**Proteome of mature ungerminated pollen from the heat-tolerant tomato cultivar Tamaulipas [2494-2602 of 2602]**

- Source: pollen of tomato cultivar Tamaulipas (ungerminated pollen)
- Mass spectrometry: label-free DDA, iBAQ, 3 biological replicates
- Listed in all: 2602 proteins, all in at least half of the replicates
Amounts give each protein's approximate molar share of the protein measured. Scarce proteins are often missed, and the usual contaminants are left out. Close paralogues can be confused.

2494. CTI12_AA491770 (Solyc06g066090.3.1 AFG1-like ATPase family protein (AHRD V3.3 *** A0A2U1LH52_ARTAN)) [A0A2U1LH52] from Artemisia annua [2.5 ppm]
2495. CQW23_18031 (Solyc07g065320.4.1 ABC transporter C family member 3 (AHRD V3.3 *** A0A2G2WFH5_CAPBA)) [A0A2G2WFH5] from Capsicum baccatum [2.5 ppm]
2496. CTI12_AA019040 (Solyc06g011590.3.1 Major facilitator superfamily (AHRD V3.3 *** A0A2U1Q7R9_ARTAN)) [A0A2U1Q7R9] from Artemisia annua [2.5 ppm]
2497. ATEH2 (Solyc02g038812.1.1 Calcium-binding EF hand family protein (AHRD V3.3 *** A0A1P8APZ6_ARATH)) [A0A1P8APZ6] from Arabidopsis thaliana [2.5 ppm]
2498. MP_TR24062_c0_g1_i1_g.69992 (Solyc02g062110.4.1 Vacuolar fusion protein CCZ1-like protein (AHRD V3.3 *** A0A1J3IFZ9_NOCCA)) [A0A1J3IFZ9] from Noccaea caerulescens [2.4 ppm]
2499. CQW23_01349 (Solyc01g006110.3.1 PP2A regulatory subunit TAP46 (AHRD V3.3 *** A0A2G2XNB2_CAPBA)) [A0A2G2XNB2] from Capsicum baccatum [2.4 ppm]
2500. Solyc06g064700.1.1Nucleoporinautopeptida (Solyc06g064700.1.1 Nucleoporin autopeptidase (AHRD V3.3 *-* AT1G10390.3)) [2.4 ppm]
2501. CQW23_28900 (Solyc12g089340.2.1 Vacuolar protein sorting-associated protein 35 (AHRD V3.3 *** A0A2G2VHW8_CAPBA)) [A0A2G2VHW8] from Capsicum baccatum [2.3 ppm]
2502. Solyc07g041180.4.1proteinPLASTIDMOVEMENT (Solyc07g041180.4.1 protein PLASTID MOVEMENT IMPAIRED 1-RELATED.1) [2.3 ppm]
2503. T459_18483 (Solyc06g083960.3.1 Myosin-5 (AHRD V3.3 *** A0A2G2ZEU6_CAPAN)) [A0A2G2ZEU6] from Capsicum annuum [2.3 ppm]
2504. A0A2G2Z6B1 (Solyc07g066470.3.1 Porphobilinogen deaminase, chloroplastic (AHRD V3.3 *** A0A2G2Z6B1_CAPAN)) from Capsicum annuum [2.3 ppm]
2505. CTI12_AA007280 (Solyc02g071330.4.1 SH3 domain-containing protein (AHRD V3.3 *** A0A2U1QNC4_ARTAN)) [A0A2U1QNC4] from Artemisia annua [2.3 ppm]
2506. Solyc03g119650.3.1DENNdomainandWDrepeat- (Solyc03g119650.3.1 DENN domain and WD repeat-containing protein SC.1) [2.3 ppm]
2507. MP_TR26680_c0_g1_i1_g.78062 (Solyc01g057840.3.1 Nuclear export mediator factor Nemf (AHRD V3.3 *** A0A1J3J1R1_NOCCA)) [A0A1J3J1R1] from Noccaea caerulescens [2.3 ppm]
2508. A4W5I5 (Solyc12g038400.2.1 Acetyl-coenzyme A synthetase (AHRD V3.3 *** A4W5I5_ENT38)) [2.3 ppm]
2509. Solyc07g064080.4.1amino-terminalregionof (Solyc07g064080.4.1 amino-terminal region of chorein (AHRD V3.3 *** AT3G20720.2)) [2.3 ppm]
2510. Solyc04g049290.2.1TRAF-likesuperfamilypr (Solyc04g049290.2.1 TRAF-like superfamily protein (AHRD V3.3 *-* AT3G11950.5)) [2.3 ppm]
2511. CTI12_AA498830 (Solyc08g077440.3.1 Lon protease homolog (AHRD V3.3 *** A0A2U1LET6_ARTAN)) [A0A2U1LET6] from Artemisia annua [2.3 ppm]
2512. A0A2G3BT74 (Solyc01g095040.3.1 C-terminal binding protein AN (AHRD V3.3 *** A0A2G3BT74_CAPCH)) [2.2 ppm]
2513. T459_16484 (Solyc06g043030.4.1 AP-3 complex subunit beta (AHRD V3.3 *** A0A2G2Z8U8_CAPAN)) [A0A2G2Z8U8] from Capsicum annuum [2.2 ppm]
2514. CQW23_27339 (Solyc11g012150.3.1 Transcription initiation factor IIF subunit alpha (AHRD V3.3 *** A0A2G2VDD5_CAPBA)) [A0A2G2VDD5] from Capsicum baccatum [2.2 ppm]
2515. A0A2G3D8Z1 (Solyc02g089260.4.1 Auxin transport protein BIG (AHRD V3.3 *** A0A2G3D8Z1_CAPCH)) [2.2 ppm]
2516. Solyc04g077930.4.1Activatingsignalcointe (Solyc04g077930.4.1 Activating signal cointegrator.1) [2.2 ppm]
2517. CQW23_06986 (Solyc03g095720.3.1 Transcription elongation factor TFIIS (AHRD V3.3 *** A0A2G2X4U9_CAPBA)) [A0A2G2X4U9] from Capsicum baccatum [2.1 ppm]
2518. Solyc02g088290.4.1ARFguanine-nucleotidee (Solyc02g088290.4.1 ARF guanine-nucleotide exchange factor GN.1) [2.1 ppm]
2519. CQW23_30413 (Solyc01g105340.4.1 Chaperone protein DnaJ (AHRD V3.3 *** A0A2G2VAL8_CAPBA)) [A0A2G2VAL8] from Capsicum baccatum [2 ppm]
2520. Solyc12g056040.1.1endochitinaseA-like(AH (Solyc12g056040.1.1 endochitinase A-like (AHRD V3.3 *** XP_010314523.1)) [2 ppm]
2521. Solyc09g005910.4.1Phosphatidatephosphata (Solyc09g005910.4.1 Phosphatidate phosphatase PA.1) [2 ppm]
2522. BVC80_9025g37 (Solyc04g007460.5.1 Phox/Bem1p (AHRD V3.11 *** tr) [A0A200QUY9] from Macleaya cordata [2 ppm]
2523. T459_26433 (Solyc10g080750.3.1 Phosphatidylinositol 4-phosphate 5-kinase (AHRD V3.3 *** A0A2G2YNJ1_CAPAN)) [A0A2G2YNJ1] from Capsicum annuum [2 ppm]
2524. A0A2G3DGP3 (Solyc01g086750.4.1 Clustered mitochondria protein (AHRD V3.11 *** tr) [2 ppm]
2525. Solyc02g093790.3.1alpha/beta-Hydrolasess (Solyc02g093790.3.1 alpha/beta-Hydrolases superfamily protein (AHRD V3.3 *** AT3G27320.1)) [2 ppm]
2526. CCR4F (Solyc08g067420.4.1 DNAse I-like superfamily protein (AHRD V3.3 *-* A0A178UDZ2_ARATH)) [A0A178UDZ2] from Arabidopsis thaliana [2 ppm]
2527. Solyc02g021650.3.1UVdamagedDNAbindingpro (Solyc02g021650.3.1 UV damaged DNA binding protein 1) [2 ppm]
2528. A0A2G3AF80 (Solyc08g007110.4.1 Regulator of nonsense transcripts.1) from Capsicum annuum [1.9 ppm]
2529. Solyc03g053010.4.1C18orf8(AHRDV3.3***AT3 (Solyc03g053010.4.1 C18orf8 (AHRD V3.3 *** AT3G12010.1)) [1.9 ppm]
2530. AGD3_0 (Solyc03g118260.3.1 Adp-ribosylation factor gtpase-activating protein agd3 (AHRD V3.3 *** A0A1J6J465_NICAT)) [A0A1J6J465] from Nicotiana attenuata [1.9 ppm]
2531. MYN21.7 (Solyc12g015810.3.1 Transmembrane protein C9orf5 protein (AHRD V3.3 *** Q93XX1_ARATH)) [Q93XX1] from Arabidopsis thaliana [1.9 ppm]
2532. CFOL_v3_27618 (Solyc06g083710.3.1 DENN domain-containing protein (AHRD V3.3 *** A0A1Q3CVA6_CEPFO)) [A0A1Q3CVA6] from Cephalotus follicularis [1.9 ppm]
2533. A0A2G2YLB4 (Solyc10g086550.2.1 ATP-dependent zinc metalloprotease FTSH 3, mitochondrial (AHRD V3.3 *** A0A2G2YLB4_CAPAN)) from Capsicum annuum [1.9 ppm]
2534. At4g11860 (Solyc08g080110.4.1 FAM63A-like protein (DUF544) (AHRD V3.11 *-* tr) [Q8LE63] from Arabidopsis thaliana [1.9 ppm]
2535. CTI12_AA149070 (Solyc02g086600.3.1 Polyribonucleotide nucleotidyltransferase (AHRD V3.3 *** A0A2U1PID0_ARTAN)) [A0A2U1PID0] from Artemisia annua [1.8 ppm]
2536. A0A2G3C377 (Solyc07g063500.4.1 Lysine-specific histone demethylase 1-like protein 2 (AHRD V3.3 *** A0A2G3C377_CAPCH)) [1.8 ppm]
2537. T459_27246 (Solyc05g013040.3.1 ARF guanine-nucleotide exchange factor GNOM (AHRD V3.3 *** A0A1U8HBB7_CAPAN)) [A0A1U8HBB7] from Capsicum annuum [1.8 ppm]
2538. CFOL_v3_14818 (Solyc05g015920.3.1 GYF domain-containing protein (AHRD V3.3 *** A0A1Q3BTQ2_CEPFO)) [A0A1Q3BTQ2] from Cephalotus follicularis [1.8 ppm]
2539. T459_13312 (Solyc04g080873.2.1 Xylem cysteine proteinase 1 (AHRD V3.11 *** tr) [A0A1U8GAZ9] from Capsicum annuum [1.8 ppm]
2540. Solyc08g015960.3.1AminoacyltRNAsynthasec (Solyc08g015960.3.1 Aminoacyl tRNA synthase complex-interacting multifunctional protein.1) [1.7 ppm]
2541. CQW23_07004 (Solyc03g096070.3.1 Phosphoinositide phospholipase C (AHRD V3.3 *** A0A2G2X4X9_CAPBA)) [A0A2G2X4X9] from Capsicum baccatum [1.7 ppm]
2542. Solyc11g033270.2.1MAPkinasekinasekinase8 (Solyc11g033270.2.1 MAP kinase kinase kinase 82) [1.7 ppm]
2543. CTI12_AA519340 (Solyc05g026560.3.1 ARM repeat superfamily protein (AHRD V3.3 *** A0A2U1L8P6_ARTAN)) [A0A2U1L8P6] from Artemisia annua [1.7 ppm]
2544. Solyc10g005300.3.1Serine/threonine-prote (Solyc10g005300.3.1 Serine/threonine-protein kinase PB.1) [1.6 ppm]
2545. A0A2I4EM28 (Solyc01g091090.5.1 tubulin-folding cofactor D (AHRD V3.11 *** tr) from Juglans regia [1.6 ppm]
2546. Solyc09g014780.3.1Regulatory-associatedp (Solyc09g014780.3.1 Regulatory-associated protein of TOR.1) [1.6 ppm]
2547. CTI12_AA556500 (Solyc04g076350.1.1 Kinase interacting (KIP1-like) family protein (AHRD V3.3 *-* A0A2U1KWG5_ARTAN)) [A0A2U1KWG5] from Artemisia annua [1.6 ppm]
2548. PDR12 (Solyc05g053600.3.1 Pleiotropic drug resistance protein (AHRD V3.3 *** C8CA13_CUCSA)) [C8CA13] from Cucumis sativus [1.6 ppm]
2549. LOC108986572 (Solyc03g111570.4.1 callose synthase 10 (AHRD V3.3 *** A0A2I4E5T8_9ROSI)) [A0A2I4E5T8] from Juglans regia [1.6 ppm]
2550. GA_TR1622_c0_g1_i1_g.4989 (Solyc06g036580.4.1 U4/U6 small nuclear ribonucleoprotein Prp3 (AHRD V3.3 *** A0A1J3DZH5_NOCCA)) [A0A1J3DZH5] from Noccaea caerulescens [1.6 ppm]
2551. HLP1 (Solyc02g093340.3.1 RNA-binding (RRM/RBD/RNP motifs) family protein (AHRD V3.3 *-* Q9FM47_ARATH)) [Q9FM47] from Arabidopsis thaliana [1.5 ppm]
2552. A0A2G3ATT0 (Solyc10g055450.2.1 E3 ubiquitin-protein ligase UPL3 (AHRD V3.3 *** A0A2G3ATT0_CAPCH)) [1.5 ppm]
2553. CQW23_07391 (Solyc03g093970.3.1 Signal recognition particle subunit SRP68 (AHRD V3.3 *** A0A2G2X690_CAPBA)) [A0A2G2X690] from Capsicum baccatum [1.5 ppm]
2554. CNGC6 (Solyc03g116850.3.1 Cyclic nucleotide-gated channel 6 (AHRD V3.3 *** A0A1P8AYC4_ARATH)) [A0A1P8AYC4] from Arabidopsis thaliana [1.5 ppm]
2555. Solyc06g060160.3.1CELLULOSESYNTHASEINTER (Solyc06g060160.3.1 CELLULOSE SYNTHASE INTERACTIVE 3 (AHRD V3.3 *-* AT1G77460.4)) [1.4 ppm]
2556. F23M19.1 (Solyc01g103660.4.1 Alpha/beta-Hydrolases superfamily protein (AHRD V3.3 *** Q9XID7_ARATH)) [Q9XID7] from Arabidopsis thaliana [1.4 ppm]
2557. Solyc10g007230.2.1TPRrepeat-containingth (Solyc10g007230.2.1 TPR repeat-containing thioredoxin TT.1) [1.4 ppm]
2558. Solyc03g120480.3.1PutativeeukaryoticLigT (Solyc03g120480.3.1 Putative eukaryotic LigT (AHRD V3.3 *** AT3G16230.2)) [1.3 ppm]
2559. BVC80_1835g654 (Solyc06g075580.4.1 Kinesin (AHRD V3.3 *** A0A200R660_9MAGN)) [A0A200R660] from Macleaya cordata [1.3 ppm]
2560. BVC80_9085g128 (Solyc06g082100.4.1 Helicase (AHRD V3.3 *** A0A200PRA7_9MAGN)) [A0A200PRA7] from Macleaya cordata [1.3 ppm]
2561. CQW23_18092 (Solyc07g066030.4.1 Proteasome activator subunit 4 (AHRD V3.3 *** A0A2G2WFP4_CAPBA)) [A0A2G2WFP4] from Capsicum baccatum [1.3 ppm]
2562. A0A2G2YXI5 (Solyc01g094290.3.1 K(+) efflux antiporter 1, chloroplastic (AHRD V3.3 *** A0A2G2YXI5_CAPAN)) from Capsicum annuum [1.3 ppm]
2563. GA_TR2324_c0_g1_i1_g.7631 (Solyc08g082530.4.1 ATP-dependent zinc metalloprotease FtsH (AHRD V3.3 *** A0A1J3D189_NOCCA)) [A0A1J3D189] from Noccaea caerulescens [1.2 ppm]
2564. LOC109012796 (Solyc01g096730.2.1 protein ZINC INDUCED FACILITATOR-LIKE 1-like (AHRD V3.3 *** A0A2I4H204_9ROSI)) [A0A2I4H204] from Juglans regia [1.2 ppm]
2565. LOC108981386 (Solyc03g111390.4.1 kelch domain-containing protein 4 (AHRD V3.3 *** A0A2I4DLP8_9ROSI)) [A0A2I4DLP8] from Juglans regia [1.1 ppm]
2566. CTI12_AA029800 (Solyc12g014500.3.1 S-adenosyl-L-methionine-dependent methyltransferases superfamily protein (AHRD V3.3 *** A0A2U1QHF5_ARTAN)) [A0A2U1QHF5] from Artemisia annua [1.1 ppm]
2567. T459_11683 (Solyc03g043660.3.1 Protease Do-like 7 (AHRD V3.3 *** A0A2G2ZMM2_CAPAN)) [A0A2G2ZMM2] from Capsicum annuum [1.1 ppm]
2568. Solyc02g090760.4.1hypotheticalprotein(AH (Solyc02g090760.4.1 hypothetical protein (AHRD V3.3 *-* AT3G50370.2)) [1.1 ppm]
2569. A0A0K9S3P1 (Solyc03g112910.3.1 Pantothenate kinase 2 (AHRD V3.3 *** A0A0K9S3P1_SPIOL)) [1 ppm]
2570. F4K735 (Solyc01g094880.3.1 Quinoprotein amine dehydrogenase, beta chain-like RIC1-like guanyl-nucleotide exchange factor (AHRD V3.3 *** F4K735_ARATH)) from Arabidopsis thaliana [1 ppm]
2571. Solyc03g082680.4.1neuroblastoma-amplifie (Solyc03g082680.4.1 neuroblastoma-amplified sequence protein (AHRD V3.3 *** AT5G24350.3)) [0.97 ppm]
2572. Solyc01g107410.3.1Pathogenesis-relatedho (Solyc01g107410.3.1 Pathogenesis-related homeodomain protein (AHRD V3.3 *-* PRH_PETCR)) [0.96 ppm]
2573. A0A1J3EIH3 (Solyc07g007810.3.1 N-alpha-acetyltransferase 35, NatC auxiliary subunit (AHRD V3.3 *** A0A1J3EIH3_NOCCA)) from Noccaea caerulescens [0.93 ppm]
2574. Solyc02g086500.3.1ProteinRS.1 (Solyc02g086500.3.1 Protein RS.1) [0.89 ppm]
2575. A0A2G3C2F6 (Solyc07g065630.4.1 E3 ubiquitin-protein ligase UPL2 (AHRD V3.3 *** A0A2G3C2F6_CAPCH)) [0.88 ppm]
2576. MAH20.14 (Solyc02g150120.1.1 Calcium-binding EF hand family protein (AHRD V3.3 *** Q9FNN0_ARATH)) [Q9FNN0] from Arabidopsis thaliana [0.87 ppm]
2577. BVC80_8939g8 (Solyc06g069480.3.1 Helicase (AHRD V3.3 *** A0A200R859_9MAGN)) [A0A200R859] from Macleaya cordata [0.85 ppm]
2578. BVC80_1773g26 (Solyc06g074770.4.1 U box domain (AHRD V3.3 *** A0A200QNU0_9MAGN)) [A0A200QNU0] from Macleaya cordata [0.83 ppm]
2579. CTI12_AA405480 (Solyc01g096110.3.1 Transducin family protein / WD-40 repeat family protein (AHRD V3.3 *** A0A2U1M7G0_ARTAN)) [A0A2U1M7G0] from Artemisia annua [0.81 ppm]
2580. LOC108990927 (Solyc07g007890.3.1 CCR4-NOT transcription complex subunit 10-like (AHRD V3.3 *** A0A2I4EMI0_9ROSI)) [A0A2I4EMI0] from Juglans regia [0.79 ppm]
2581. BVC80_1637g3 (Solyc10g047050.2.1 Dynamin (AHRD V3.3 *** A0A200Q6U4_9MAGN)) [A0A200Q6U4] from Macleaya cordata [0.78 ppm]
2582. CQW23_11025 (Solyc04g081280.3.1 5-3 exoribonuclease (AHRD V3.3 *** A0A2G2X1B3_CAPBA)) [A0A2G2X1B3] from Capsicum baccatum [0.76 ppm]
2583. BVC80_9019g29 (Solyc08g077500.4.1 Pleckstrin homology domain (AHRD V3.3 *** A0A200QQL4_9MAGN)) [A0A200QQL4] from Macleaya cordata [0.76 ppm]
2584. Solyc01g056520.3.1ARMrepeatsuperfamilypr (Solyc01g056520.3.1 ARM repeat superfamily protein (AHRD V3.3 *** AT5G06120.9)) [0.75 ppm]
2585. LOC109021942 (Solyc07g044930.3.1 DExH-box ATP-dependent RNA helicase DExH6-like (AHRD V3.3 *** A0A2I4HVT2_9ROSI)) [A0A2I4HVT2] from Juglans regia [0.7 ppm]
2586. T459_17768 (Solyc06g071470.4.1 Peroxisomal membrane protein PEX14 (AHRD V3.3 *** A0A2G2ZCJ2_CAPAN)) [A0A2G2ZCJ2] from Capsicum annuum [0.7 ppm]
2587. T459_20174 (Solyc07g053980.3.1 Callose synthase 12 (AHRD V3.3 *** A0A1U8HBE5_CAPAN)) [A0A1U8HBE5] from Capsicum annuum [0.65 ppm]
2588. A0A2G3CX51 (Solyc03g083280.4.1 Pentatricopeptide repeat-containing protein (AHRD V3.3 *** A0A2G3CX51_CAPCH)) [0.64 ppm]
2589. LOC109007921 (Solyc03g121580.3.1 WD-40 repeat-containing protein MSI4-like (AHRD V3.3 *** A0A2I4GHJ4_9ROSI)) [A0A2I4GHJ4] from Juglans regia [0.62 ppm]
2590. At1g48090 (Solyc09g009370.4.1 Calcium-dependent lipid-binding family protein (AHRD V3.3 *-* A0A1P8AMQ8_ARATH)) [A0A1P8AMQ8] from Arabidopsis thaliana [0.62 ppm]
2591. F4IJE1 (Solyc01g108940.3.1 Phox domain-containing protein (AHRD V3.11 *** tr) from Arabidopsis thaliana [0.58 ppm]
2592. T459_22528 (Solyc09g008490.4.1 Protein SHOOT GRAVITROPISM 6 (AHRD V3.3 *** A0A2G2YPS4_CAPAN)) [A0A2G2YPS4] from Capsicum annuum [0.56 ppm]
2593. TOR (Solyc01g106770.4.1 Serine/threonine-protein kinase TOR (AHRD V3.3 *** A0A0K0XR78_TOBAC)) [A0A0K0XR78] from Nicotiana tabacum [0.54 ppm]
2594. ATG18a (Solyc07g064060.3.1 WD-40 repeat containing protein (AHRD V3.3 *** A0A0K0XR28_TOBAC)) [A0A0K0XR28] from Nicotiana tabacum [0.53 ppm]
2595. BVC80_9051g27 (Solyc03g083590.3.1 Protein kinase domain (AHRD V3.3 *** A0A200RA50_9MAGN)) [A0A200RA50] from Macleaya cordata [0.52 ppm]
2596. Solyc11g010610.2.1Mechanosensitiveioncha (Solyc11g010610.2.1 Mechanosensitive ion channel protein 2, chloroplastic (AHRD V3.3 *** A0A2G3B0A1_CAPCH)) [0.5 ppm]
2597. BVC80_1651g126 (Solyc11g066990.2.1 XS domain (AHRD V3.3 *-* A0A200PZP0_9MAGN)) [A0A200PZP0] from Macleaya cordata [0.46 ppm]
2598. TMS (Solyc09g005600.3.1 Transducin family protein / WD-40 repeat family protein (AHRD V3.3 *** F4K0R0_ARATH)) [F4K0R0] from Arabidopsis thaliana [0.42 ppm]
2599. Solyc10g005530.3.1Nuclearcap-bindingprot (Solyc10g005530.3.1 Nuclear cap-binding protein subunit.1) [0.42 ppm]
2600. A0A1Z1GA65 (Solyc00g500327.1.1 Protein Ycf2 (AHRD V3.3 *** A0A1Z1GA65_LITCN)) from Litchi chinensis [0.39 ppm]
2601. DCL2a (Solyc06g048960.5.1 Endoribonuclease Dicer 2a (AHRD V3.11 *** tr) [A0A159UTQ7] from Solanum lycopersicum [0.36 ppm]
2602. LOC108997629 (Solyc07g008160.3.1 nuclear pore complex protein NUP155 (AHRD V3.3 *** A0A2I4FD09_9ROSI)) [A0A2I4FD09] from Juglans regia [0.34 ppm]